**deoxyDHCer 24:0**

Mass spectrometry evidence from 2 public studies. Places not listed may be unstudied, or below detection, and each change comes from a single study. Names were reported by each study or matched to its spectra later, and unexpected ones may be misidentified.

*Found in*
- epididymal adipose tissue (Mus musculus) — 1 study
- cerebral cortex (Mus musculus) — 1 study
- liver (Mus musculus) — 1 study
- skeletal muscle (Mus musculus) — 1 study

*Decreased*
- aged (112 weeks) vs young (8 weeks) — cerebral cortex of male C57BL/6J mice — 2.2x (n=5)
- aged (112 weeks) vs young (8 weeks) — liver of male C57BL/6J mice — 1.5x (n=5)